Chlorocebus sabaeus Nuclear receptor corepressor 2 (NCOR2)

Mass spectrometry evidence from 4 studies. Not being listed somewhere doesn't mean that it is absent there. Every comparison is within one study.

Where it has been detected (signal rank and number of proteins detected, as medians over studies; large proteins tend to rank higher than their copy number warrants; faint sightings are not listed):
  Vero E6 cells	rank 1700 of 5100 (2 studies, 1400 to 2000)
  Vero E6 cells (Chlorocebus sabaeus with Severe acute respiratory syndrome coronavirus 2)	rank 1900 of 4400 (3 studies, 1300 to 2100)
  COS-7 cells	rank 2800 of 7900 (1 study)